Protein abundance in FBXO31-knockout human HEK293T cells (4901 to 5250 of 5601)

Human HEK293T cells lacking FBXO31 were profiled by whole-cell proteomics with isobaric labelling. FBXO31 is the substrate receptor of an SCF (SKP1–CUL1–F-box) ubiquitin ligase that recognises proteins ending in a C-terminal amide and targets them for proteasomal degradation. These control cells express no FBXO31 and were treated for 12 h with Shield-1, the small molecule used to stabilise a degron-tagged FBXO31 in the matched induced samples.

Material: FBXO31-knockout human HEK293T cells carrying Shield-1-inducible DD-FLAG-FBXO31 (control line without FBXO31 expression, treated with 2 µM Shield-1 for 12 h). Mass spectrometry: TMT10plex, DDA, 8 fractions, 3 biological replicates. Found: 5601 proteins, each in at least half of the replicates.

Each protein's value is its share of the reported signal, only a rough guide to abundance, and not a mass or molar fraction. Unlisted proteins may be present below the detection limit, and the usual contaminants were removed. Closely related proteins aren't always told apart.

gene	protein	abundance (ppm)
ZBTB11	Zinc finger and BTB domain-containing protein 11	16
YIPF5	Protein YIPF5	16
NANP	N-acylneuraminate-9-phosphatase	16
XXYLT1	Xyloside xylosyltransferase 1	16
SP9	Transcription factor Sp9	16
ZC2HC1A	Zinc finger C2HC domain-containing protein 1A	16
RIOK3	Serine/threonine-protein kinase RIO3	16
COL6A1	Collagen alpha-1(VI) chain	16
SYNGR1	Synaptogyrin-1	16
ZEB2	Zinc finger E-box-binding homeobox 2	16
MTUS1	Microtubule-associated tumor suppressor 1	16
MGMT	Methylated-DNA--protein-cysteine methyltransferase	16
UBQLN2	Ubiquilin-2	16
HSF2	Heat shock factor protein 2	16
AKT3	RAC-gamma serine/threonine-protein kinase	16
PPP3CB	Serine/threonine-protein phosphatase 2B catalytic subunit beta isoform	16
NDOR1	NADPH-dependent diflavin oxidoreductase 1	16
FBRS	Probable fibrosin-1	16
FBXL18	F-box/LRR-repeat protein 18	16
MB21D2	Nucleotidyltransferase MB21D2	16
GAN	Gigaxonin	16
AP4M1	AP-4 complex subunit mu-1	16
HPCAL1	Hippocalcin-like protein 1	16
CENPC	Centromere protein C	16
L3HYPDH	Trans-3-hydroxy-L-proline dehydratase	16
DCP2	m7GpppN-mRNA hydrolase	16
USP28	Ubiquitin carboxyl-terminal hydrolase 28	16
LAMTOR5	Ragulator complex protein LAMTOR5	16
UQCC2	Ubiquinol-cytochrome c reductase complex assembly factor 2	16
MMS22L	Protein MMS22-like	16
KRAS	GTPase KRas	16
EPC1	Enhancer of polycomb homolog 1	16
CEMIP2	Cell surface hyaluronidase CEMIP2	16
RAD51C	DNA repair protein RAD51 homolog 3	16
INTS5	Integrator complex subunit 5	16
LAGE3	EKC/KEOPS complex subunit LAGE3	16
PROSER2	Proline and serine-rich protein 2	16
CACHD1	VWFA and cache domain-containing protein 1	16
TSPAN3	Tetraspanin-3	16
SDF2	Stromal cell-derived factor 2	16
SLC7A2	Cationic amino acid transporter 2	16
MBD2	Methyl-CpG-binding domain protein 2	16
PNKP	Bifunctional polynucleotide phosphatase/kinase	16
CNOT6	CCR4-NOT transcription complex subunit 6	16
PLEKHF1	Pleckstrin homology domain-containing family F member 1	16
MRTFA	Myocardin-related transcription factor A	16
PASK	PAS domain-containing serine/threonine-protein kinase	16
UNC13B	Protein unc-13 homolog B	16
DPY19L1	Protein C-mannosyl-transferase DPY19L1	16
MAN1A2	Mannosyl-oligosaccharide 1,2-alpha-mannosidase IB	16
RNPC3	RNA-binding region-containing protein 3	15
HMOX1	Heme oxygenase 1	15
PDCD2	Programmed cell death protein 2	15
AGTRAP	Type-1 angiotensin II receptor-associated protein	15
OTUD7B	OTU domain-containing protein 7B	15
NUBP2	Cytosolic Fe-S cluster assembly factor NUBP2	15
YPEL5	Protein yippee-like 5	15
ANKRD54	Ankyrin repeat domain-containing protein 54	15
PTPRG	Receptor-type tyrosine-protein phosphatase gamma	15
BIRC5	Baculoviral IAP repeat-containing protein 5	15
GTPBP6	Putative GTP-binding protein 6	15
ANK2	Ankyrin-2	15
PIK3R2	Phosphatidylinositol 3-kinase regulatory subunit beta	15
MARCHF5	E3 ubiquitin-protein ligase MARCHF5	15
HERC1	Probable E3 ubiquitin-protein ligase HERC1	15
ZNF593	Zinc finger protein 593	15
MTHFR	Methylenetetrahydrofolate reductase (NADPH)	15
SYP	Synaptophysin	15
ZWINT	Outer kinetochore KNL1 complex subunit ZWINT	15
RETREG3	Reticulophagy regulator 3	15
ZNF609	Zinc finger protein 609	15
BCAR1	Breast cancer anti-estrogen resistance protein 1	15
MANBAL	Protein MANBAL	15
L3MBTL3	Lethal(3)malignant brain tumor-like protein 3	15
TTC9C	Tetratricopeptide repeat protein 9C	15
CCDC8	Coiled-coil domain-containing protein 8	15
TNFAIP8	Tumor necrosis factor alpha-induced protein 8	15
RXRB	Retinoic acid receptor RXR-beta	15
RPP25L	Ribonuclease P protein subunit p25-like protein	15
HINT3	Adenosine 5'-monophosphoramidase HINT3	15
MAPKAP1	Target of rapamycin complex 2 subunit MAPKAP1	15
FBN2	Fibrillin-2	15
GNPNAT1	Glucosamine 6-phosphate N-acetyltransferase	15
ARK2N	Protein ARK2N	15
TYW1	S-adenosyl-L-methionine-dependent tRNA 4-demethylwyosine synthase TYW1	15
ARNT	Aryl hydrocarbon receptor nuclear translocator	15
SHKBP1	SH3KBP1-binding protein 1	15
COL2A1	Collagen alpha-1(II) chain	15
EIF2AK1	Eukaryotic translation initiation factor 2-alpha kinase 1	15
RAB22A	Ras-related protein Rab-22A	15
VRK2	Serine/threonine-protein kinase VRK2	15
EPM2AIP1	EPM2A-interacting protein 1	15
CMC2	COX assembly mitochondrial protein 2 homolog	15
RMI2	RecQ-mediated genome instability protein 2	15
SEPTIN6	Septin-6	15
ACSS2	Acetyl-coenzyme A synthetase, cytoplasmic	15
MFSD10	Major facilitator superfamily domain-containing protein 10	15
AMFR	E3 ubiquitin-protein ligase AMFR	15
POGLUT1	Protein O-glucosyltransferase 1	15
BMP2K	BMP-2-inducible protein kinase	15
LSM1	U6 snRNA-associated Sm-like protein LSm1	15
NEK6	Serine/threonine-protein kinase Nek6	15
NEK4	Serine/threonine-protein kinase Nek4	15
CCNL2	Cyclin-L2	15
AKTIP	AKT-interacting protein	15
COX14	Cytochrome c oxidase assembly protein COX14	15
DPAGT1	UDP-N-acetylglucosamine--dolichyl-phosphate N-acetylglucosaminephosphotransferase	15
PLSCR1	Phospholipid scramblase 1	15
ACBD7	Acyl-CoA-binding domain-containing protein 7	15
CPPED1	Serine/threonine-protein phosphatase CPPED1	15
SMIM26	Small integral membrane protein 26	15
SLC30A9	Proton-coupled zinc antiporter SLC30A9, mitochondrial	15
F11R	Junctional adhesion molecule A	15
MTSS2	Protein MTSS 2	15
GATD1	Glutamine amidotransferase-like class 1 domain-containing protein 1	15
MACO1	Macoilin	15
FAM177A1	Protein FAM177A1	15
ADISSP	Adipose-secreted signaling protein	15
NUBPL	Iron-sulfur cluster transfer protein NUBPL	14
TMT1B	Thiol S-methyltransferase TMT1B	14
FUT11	GDP-fucose protein O-fucosyltransferase 4	14
ZBTB8OS	Protein archease	14
ARHGEF18	Rho guanine nucleotide exchange factor 18	14
TUBGCP6	Gamma-tubulin complex component 6	14
SLC35B2	Adenosine 3'-phospho 5'-phosphosulfate transporter 1	14
SKI	Ski oncogene	14
FAM210B	Protein FAM210B, mitochondrial	14
MICU2	Calcium uptake protein 2, mitochondrial	14
VRK3	Serine/threonine-protein kinase VRK3	14
ZFPL1	Zinc finger protein-like 1	14
ATL3	Atlastin-3	14
STX2	Syntaxin-2	14
AKT1S1	Proline-rich AKT1 substrate 1	14
ZNF770	Zinc finger protein 770	14
PRELID1	PRELI domain-containing protein 1, mitochondrial	14
SMG6	Telomerase-binding protein EST1A	14
SLC4A7	Sodium bicarbonate cotransporter 3	14
FAM210A	Protein FAM210A	14
MTG2	Mitochondrial ribosome-associated GTPase 2	14
RHBDD2	Rhomboid domain-containing protein 2	14
ZNF787	Zinc finger protein 787	14
UXT	Protein UXT	14
YIPF6	Protein YIPF6	14
BRCC3	Lys-63-specific deubiquitinase BRCC36	14
TMEM115	Transmembrane protein 115	14
FTH1	Ferritin heavy chain	14
LYRM7	Complex III assembly factor LYRM7	14
ABAT	4-aminobutyrate aminotransferase, mitochondrial	14
PXK	PX domain-containing protein kinase-like protein	14
STXBP5	Syntaxin-binding protein 5	14
DYNLRB1	Dynein light chain roadblock-type 1	14
TEPSIN	AP-4 complex accessory subunit Tepsin	14
RASSF7	Ras association domain-containing protein 7	14
NCK2	Cytoplasmic protein NCK2	14
MAP7D2	MAP7 domain-containing protein 2	14
MBTD1	MBT domain-containing protein 1	14
KDM2B	Lysine-specific demethylase 2B	14
IFRD2	Interferon-related developmental regulator 2	14
EXTL3	Exostosin-like 3	14
C1GALT1C1	C1GALT1-specific chaperone 1	14
VMA12	Vacuolar ATPase assembly protein VMA12	14
MCUR1	Mitochondrial calcium uniporter regulator 1	14
EZH2	Histone-lysine N-methyltransferase EZH2	14
ADAM17	Disintegrin and metalloproteinase domain-containing protein 17	13
EID2	EP300-interacting inhibitor of differentiation 2	13
TUBB4A	Tubulin beta-4A chain	13
RAB33B	Ras-related protein Rab-33B	13
MTFR1L	Mitochondrial fission regulator 1-like	13
ATP5MJ	ATP synthase F(0) complex subunit j, mitochondrial	13
TANGO6	Transport and Golgi organization protein 6 homolog	13
NHEJ1	Non-homologous end-joining factor 1	13
BRSK1	Serine/threonine-protein kinase BRSK1	13
SIRT2	NAD-dependent protein deacetylase sirtuin-2	13
ADARB1	Double-stranded RNA-specific editase 1	13
REEP3	Receptor expression-enhancing protein 3	13
MLST8	Target of rapamycin complex subunit LST8	13
MBOAT7	Membrane-bound acylglycerophosphatidylinositol O-acyltransferase MBOAT7	13
NT5C	5'(3')-deoxyribonucleotidase, cytosolic type	13
NUDT2	Bis(5'-nucleosyl)-tetraphosphatase [asymmetrical]	13
TRIM27	Zinc finger protein RFP	13
CDCA7L	Cell division cycle-associated 7-like protein	13
RBM20	RNA-binding protein 20	13
SP2	Transcription factor Sp2	13
POMT1	Protein O-mannosyl-transferase 1	13
EVI5	Ecotropic viral integration site 5 protein homolog	13
ABHD11	sn-1-specific diacylglycerol lipase ABHD11	13
WDTC1	WD and tetratricopeptide repeats protein 1	13
LRRC1	Leucine-rich repeat-containing protein 1	13
MCUB	Calcium uniporter regulatory subunit MCUb, mitochondrial	13
ZBTB14	Zinc finger and BTB domain-containing protein 14	13
MAP2K5	Dual specificity mitogen-activated protein kinase kinase 5	13
PIGW	Glucosaminyl-phosphatidylinositol-acyltransferase PIGW	13
UBE2B	Ubiquitin-conjugating enzyme E2 B	13
REEP2	Receptor expression-enhancing protein 2	13
HIC2	Hypermethylated in cancer 2 protein	13
RBSN	Rabenosyn-5	13
PLEKHM2	Pleckstrin homology domain-containing family M member 2	13
BLTP3B	Bridge-like lipid transfer protein family member 3B	13
RNF34	E3 ubiquitin-protein ligase RNF34	13
HS6ST2	Heparan-sulfate 6-O-sulfotransferase 2	13
TTC14	Tetratricopeptide repeat protein 14	13
ZFP30	Zinc finger protein 30 homolog	13
OTUD3	OTU domain-containing protein 3	13
MGST1	Microsomal glutathione S-transferase 1	13
LONP2	Lon protease homolog 2, peroxisomal	13
LRP6	Low-density lipoprotein receptor-related protein 6	13
IMPACT	Protein IMPACT	13
BCKDK	Branched-chain alpha-ketoacid dehydrogenase kinase	13
APC	Adenomatous polyposis coli protein	13
POP5	Ribonuclease P/MRP protein subunit POP5	13
ATL1	Atlastin-1	13
HS1BP3	HCLS1-binding protein 3	13
MEAK7	MTOR-associated protein MEAK7	13
CYP4X1	Cytochrome P450 4X1	13
SLC5A3	Sodium/myo-inositol cotransporter	13
HOXB5	Homeobox protein Hox-B5	13
MFSD1	Lysosomal dipeptide transporter MFSD1	13
HMGXB4	HMG domain-containing protein 4	13
KIZ	Centrosomal protein kizuna	13
WNT5A	Protein Wnt-5a	13
UBAC1	Ubiquitin-associated domain-containing protein 1	13
IQSEC1	IQ motif and SEC7 domain-containing protein 1	12
GCA	Grancalcin	12
SCLT1	Sodium channel and clathrin linker 1	12
METTL15	12S rRNA N(4)-cytidine methyltransferase METTL15	12
CXXC1	CXXC-type zinc finger protein 1	12
NIBAN1	Protein Niban 1	12
TATDN3	Deoxyribonuclease TATDN3	12
MRPL33	Large ribosomal subunit protein bL33m	12
CTSV	Cathepsin L2	12
OIP5	Protein Mis18-beta	12
EGFL7	Epidermal growth factor-like protein 7	12
ZNF444	Zinc finger protein 444	12
WDR37	WD repeat-containing protein 37	12
PROCR	Endothelial protein C receptor	12
RP1	Oxygen-regulated protein 1	12
C11orf54	Ester hydrolase C11orf54	12
EBF3	Transcription factor COE3	12
DNAAF2	Protein kintoun	12
SPAG1	Sperm-associated antigen 1	12
SLC25A17	Peroxisomal membrane protein PMP34	12
HOXB6	Homeobox protein Hox-B6	12
TGOLN2	Trans-Golgi network integral membrane protein 2	12
TBC1D2B	TBC1 domain family member 2B	12
SERF1A	Small EDRK-rich factor 1	12
TMEM126B	Complex I assembly factor TMEM126B, mitochondrial	12
PTPMT1	Phosphatidylglycerophosphatase and protein-tyrosine phosphatase 1	12
LGALSL	Galectin-related protein	12
CHD7	Chromodomain-helicase-DNA-binding protein 7	12
CDYL	Chromodomain Y-like protein	12
INPP5A	Inositol polyphosphate-5-phosphatase A	12
ERCC4	DNA repair endonuclease XPF	12
KIFAP3	Kinesin-associated protein 3	12
SARAF	Store-operated calcium entry-associated regulatory factor	12
EI24	Etoposide-induced protein 2.4 homolog	12
TASOR2	Protein TASOR 2	12
CXorf38	Uncharacterized protein CXorf38	12
CAMK1D	Calcium/calmodulin-dependent protein kinase type 1D	12
MAPKAPK3	MAP kinase-activated protein kinase 3	12
MAP3K20	Mitogen-activated protein kinase kinase kinase 20	12
FAM107B	Protein FAM107B	12
MTARC2	Mitochondrial amidoxime reducing component 2	12
COX11	Cytochrome c oxidase assembly protein COX11, mitochondrial	12
BPHL	Serine hydrolase BPHL	12
C2orf76	UPF0538 protein C2orf76	12
CNNM4	Metal transporter CNNM4	12
LMBRD2	G-protein coupled receptor-associated protein LMBRD2	12
TRMT61A	tRNA (adenine(58)-N(1))-methyltransferase catalytic subunit TRMT61A	12
CREBBP	CREB-binding protein	12
ATG2A	Autophagy-related protein 2 homolog A	12
LIPA	Lysosomal acid lipase/cholesteryl ester hydrolase	12
PACS1	Phosphofurin acidic cluster sorting protein 1	12
SMIM20	Small integral membrane protein 20	12
NUBP1	Cytosolic Fe-S cluster assembly factor NUBP1	11
LEF1	Lymphoid enhancer-binding factor 1	11
NFRKB	Nuclear factor related to kappa-B-binding protein	11
ELP6	Elongator complex protein 6	11
MASTL	Serine/threonine-protein kinase greatwall	11
SLC1A3	Excitatory amino acid transporter 1	11
THAP12	52 kDa repressor of the inhibitor of the protein kinase	11
PHKA2	Phosphorylase b kinase regulatory subunit alpha, liver isoform	11
YIF1B	Protein YIF1B	11
MT-ND5	NADH-ubiquinone oxidoreductase chain 5	11
KIF5A	Kinesin heavy chain isoform 5A	11
EPHB4	Ephrin type-B receptor 4	11
PBXIP1	Pre-B-cell leukemia transcription factor-interacting protein 1	11
FARS2	Phenylalanine--tRNA ligase, mitochondrial	11
DCAF5	DDB1- and CUL4-associated factor 5	11
RCOR3	REST corepressor 3	11
PTTG1IP	Pituitary tumor-transforming gene 1 protein-interacting protein	11
ZNF8	Zinc finger protein 8	11
FAM20B	Glycosaminoglycan xylosylkinase	11
PUS3	tRNA pseudouridine(38/39) synthase	11
SECISBP2	Selenocysteine insertion sequence-binding protein 2	11
FPGT	Fucose-1-phosphate guanylyltransferase	11
CBR4	3-oxoacyl-[acyl-carrier-protein] reductase	11
TTC33	Tetratricopeptide repeat protein 33	11
HDDC3	Guanosine-3',5'-bis(diphosphate) 3'-pyrophosphohydrolase MESH1	11
FKBP7	Peptidyl-prolyl cis-trans isomerase FKBP7	11
SOS1	Son of sevenless homolog 1	11
GRIP1	Glutamate receptor-interacting protein 1	11
PHACTR2	Phosphatase and actin regulator 2	11
ASF1B	Histone chaperone ASF1B	11
TRIM41	E3 ubiquitin-protein ligase TRIM41	11
EXT2	Exostosin-2	11
CINP	Cyclin-dependent kinase 2-interacting protein	11
ATAT1	Alpha-tubulin N-acetyltransferase 1	11
METTL8	tRNA N(3)-cytidine methyltransferase METTL8, mitochondrial	11
TXNDC16	Thioredoxin domain-containing protein 16	11
CCDC42	Coiled-coil domain-containing protein 42	11
CAMSAP3	Calmodulin-regulated spectrin-associated protein 3	11
CASP2	Caspase-2	11
TMEM161A	Transmembrane protein 161A	11
CCNDBP1	Cyclin-D1-binding protein 1	11
COMMD6	COMM domain-containing protein 6	11
GTPBP2	GTP-binding protein 2	11
NME4	Nucleoside diphosphate kinase, mitochondrial	11
ATG13	Autophagy-related protein 13	11
CCDC186	Coiled-coil domain-containing protein 186	11
TMEM131	Transmembrane protein 131	11
POP4	Ribonuclease P protein subunit p29	11
ENGASE	Cytosolic endo-beta-N-acetylglucosaminidase	11
LDB1	LIM domain-binding protein 1	11
SGPP1	Sphingosine-1-phosphate phosphatase 1	11
COMMD9	COMM domain-containing protein 9	11
SELENOT	Thioredoxin reductase-like selenoprotein T	10
FMC1	Protein FMC1 homolog	10
TIMM29	Mitochondrial import inner membrane translocase subunit Tim29	10
FAM204A	Protein FAM204A	10
SIX4	Homeobox protein SIX4	10
PPP1R9A	Neurabin-1	10
BANP	Protein BANP	10
BCAS3	BCAS3 microtubule associated cell migration factor	10
KBTBD7	Kelch repeat and BTB domain-containing protein 7	10
REPIN1	DNA-binding protein REPIN1	10
NFKBIB	NF-kappa-B inhibitor beta	10
SP3	Transcription factor Sp3	10
RAPH1	Ras-associated and pleckstrin homology domains-containing protein 1	10
CD276	CD276 antigen	10
GALT	Galactose-1-phosphate uridylyltransferase	10
PCK2	Phosphoenolpyruvate carboxykinase [GTP], mitochondrial	10
NOS1AP	Carboxyl-terminal PDZ ligand of neuronal nitric oxide synthase protein	10
RNF41	E3 ubiquitin-protein ligase NRDP1	10
MED13	Mediator of RNA polymerase II transcription subunit 13	10
FITM2	Acyl-coenzyme A diphosphatase FITM2	10
DVL3	Segment polarity protein dishevelled homolog DVL-3	10
FBH1	F-box DNA helicase 1	10
SMAD2	Mothers against decapentaplegic homolog 2	10
TCEAL1	Transcription elongation factor A protein-like 1	10
C6orf120	UPF0669 protein C6orf120	10